Mus musculus Usp46 – Ubiquitin carboxyl-terminal hydrolase 46

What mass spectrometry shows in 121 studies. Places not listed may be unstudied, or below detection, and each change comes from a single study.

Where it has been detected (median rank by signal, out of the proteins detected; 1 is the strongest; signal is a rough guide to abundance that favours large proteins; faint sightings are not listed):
hippocampal neurons [no. 1400 of 8000 (1 study)]
late 2-cell embryo [no. 1300 of 5200 (2 studies, 920 to 1700)]
MII oocytes [no. 1500 of 5200 (2 studies, 1100 to 1900)]
4-cell embryo [no. 1500 of 3600 (2 studies, 1200 to 1700)]
late 1-cell embryo [no. 1800 of 5200 (2 studies, 1300 to 2200)]
brain endothelial cells [no. 1800 of 5500 (1 study)]
8-cell embryo [no. 1600 of 3900 (2 studies, 1400 to 1700)]
2-cell embryo [no. 1300 of 2200 (1 study)]
nucleus accumbens [no. 2000 of 5400 (1 study)]
morula [no. 2000 of 4300 (2 studies, 1800 to 2100)]
full-grown oocytes [no. 2000 of 4200 (1 study)]
thalamus [no. 3000 of 8800 (1 study)]
hippocampus [no. 2300 of 4900 (25 studies, middle half 2000 to 2700)]
hypothalamus [no. 2400 of 5200 (2 studies, 1600 to 3300)]
spinal cord [no. 2500 of 5400 (2 studies, 2200 to 2700)]
brain [no. 2600 of 6000 (26 studies, middle half 2100 to 2900)]
mIMCD3 cells [no. 2600 of 5400 (1 study)]
oocytes [no. 2100 of 3700 (3 studies, 1900 to 3800)]
MIN6 cells [no. 3300 of 8300 (1 study)]
striatum [no. 3000 of 6500 (5 studies, 1600 to 4400)]
cerebellum [no. 3000 of 6300 (4 studies, 1800 to 4700)]
prefrontal cortex [no. 3100 of 6300 (2 studies, 2900 to 3300)]
cerebral cortex [no. 3200 of 6500 (10 studies, middle half 2500 to 3300)]
subcutaneous adipose tissue [no. 3800 of 8700 (1 study)]
retina [no. 3500 of 7300 (3 studies, 2600 to 5000)]
pancreas [no. 3700 of 7900 (1 study)]
visceral adipose tissue [no. 4000 of 8700 (1 study)]
cortex [no. 3200 of 5400 (2 studies, 2400 to 4000)]
brown adipose tissue [no. 3800 of 7900 (1 study)]
lung [no. 4100 of 8800 (4 studies, 3400 to 6400)]
corpus callosum [no. 3100 of 5100 (2 studies, 2400 to 3800)]
hippocampal graft (Homo sapiens with Mus musculus) [no. 4100 of 7600 (1 study)]
primary neurons [no. 4500 of 9200 (1 study)]
mini-oocytes [no. 3700 of 6000 (1 study)]
kidney glomerulus [no. 4500 of 8800 (1 study)]
cortical neurons [no. 4300 of 7300 (2 studies, 4000 to 4500)]
astrocytes [no. 3700 of 5500 (1 study)]
liver [no. 4700 of 8600 (3 studies, 3800 to 5600)]
podocytes [no. 4400 of 7400 (1 study)]
spinal cord stem cell cultures [no. 4500 of 7700 (1 study)]
IMG microglial cells [no. 4600 of 7700 (2 studies)]
embryo head [no. 4500 of 7400 (1 study)]
kidney [no. 4500 of 7300 (6 studies, 3000 to 4900)]
stomach [no. 4900 of 8000 (2 studies, 4700 to 5200)]
somites [no. 4800 of 7500 (1 study)]
B16-F10 cells [no. 4900 of 7400 (1 study)]
dorsal root ganglion [no. 5600 of 8800 (2 studies, 5400 to 5800)]
glomeruli [no. 6100 of 9700 (1 study)]

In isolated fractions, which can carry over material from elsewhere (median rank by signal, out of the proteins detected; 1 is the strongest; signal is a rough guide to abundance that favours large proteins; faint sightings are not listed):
cerebral cortex, synaptosomes [no. 2000 of 8100 (1 study)]
hippocampus, synaptosomes [no. 2200 of 8100 (1 study)]
hippocampus, cytosol [no. 2200 of 7800 (1 study)]

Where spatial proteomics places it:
plasma membrane (UniProt gives cytoplasm) [E14TG2a cells]

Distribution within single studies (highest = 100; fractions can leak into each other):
brain 100, kidney 26, liver 23
brain 100, kidney 45, liver 40
dorsal spinal cord 100, sciatic nerve 42, dorsal root ganglion 41, paw skin 34
fractions of 4T1 cells: small extracellular vesicles 100, large extracellular vesicles 63, motile vesicles 45, blebbisomes 43, down to 2800 g pellet 38

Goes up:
anti-IgM + anti-CD40 (40 h) vs naive — B cells purified from lymph nodes of adult C57BL/6 mice — 3.1x (n=3)
CD3/CD28 stimulation for 48 h vs not stimulated, Foxk1 knockout — CD8+ T cells from wild-type mice — quantified only in KO 48 h (n=4)
CYLD-deficient vs wild-type, day 3 of reprogramming — mouse embryonic fibroblasts and early iPSC colonies during reprogramming with Yamanaka factors — 3.8x (n=3)
2i + LIF medium vs serum + LIF medium — 46C mouse embryonic stem cells — 2.2x (n=2)
Foxn1 overexpression vs GFP control, both in hypoxia — cultured mouse keratinocytes co-cultured with dermal fibroblasts — 1.6x
HCC recurrence vs no recurrence — distant normal liver tissue of mice with hepatocellular carcinoma — 2x (n=7)
GCN2iB vs DMSO, in normal arginine medium — mouse MBEC4 brain microvascular endothelial cells — 1.7x (n=3)
P0 vs E17 — neocortex lysate of CD-1 mice — 1.8x (n=3)
postnatal day 5 vs day 2 — oocytes isolated from mouse ovaries — 2.5x (n=6)
postnatal day 15 vs day 10 — oocytes isolated from mouse ovaries — 2x (n=6)
postnatal day 21 vs day 15 — oocytes isolated from mouse ovaries — 1.9x (n=6)

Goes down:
anti-CD40 + IL-4 (40 h) vs naive — B cells purified from lymph nodes of adult C57BL/6 mice — 2.5x (n=3)
day 3 vs day 0 of reprogramming, wild-type — mouse embryonic fibroblasts and early iPSC colonies during reprogramming with Yamanaka factors — 3.1x (n=3)
48 h of epiblast-like cell induction vs untreated — mouse embryonic stem cells (E14TG2a) differentiated towards epiblast-like cells — 2.3x (n=4)
72 h of epiblast-like cell induction vs untreated — mouse embryonic stem cells (E14TG2a) differentiated towards epiblast-like cells — 1.7x (n=4)
4F mini-oocytes (day 21) vs in vivo fully grown oocytes — oocyte-like cells (mini-oocytes) induced in culture from mouse embryonic stem cells vs fully grown oocytes collected from ovaries of mice — 3.5x (n=3)
8F mini-oocytes (day 21) vs in vivo fully grown oocytes — oocyte-like cells (mini-oocytes) induced in culture from mouse embryonic stem cells vs fully grown oocytes collected from ovaries of mice — 4x (n=3)

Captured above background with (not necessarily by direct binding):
Homer1 intrabody-TurboID vs control TurboID — biotinylated proteins captured from hippocampal CA1 pyramidal neurons of mice — 6.6x (n=4)

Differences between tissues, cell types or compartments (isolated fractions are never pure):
MoVes vs small EVs — extracellular vesicles from mouse 4T1 breast cancer cells — 2x lower (n=3)
MoVes vs large EVs — extracellular vesicles from mouse 4T1 breast cancer cells — 1.6x lower (n=3)
dorsal spinal cord vs dorsal root ganglia — Mus musculus — 2.5x higher (n=6)
kidney vs brain — Mus musculus — 3.9x lower (n=2)
kidney vs brain — Mus musculus — 2.3x lower (n=2)
liver vs brain — Mus musculus — 4.4x lower (n=2)
liver vs brain — Mus musculus — 2.6x lower (n=2)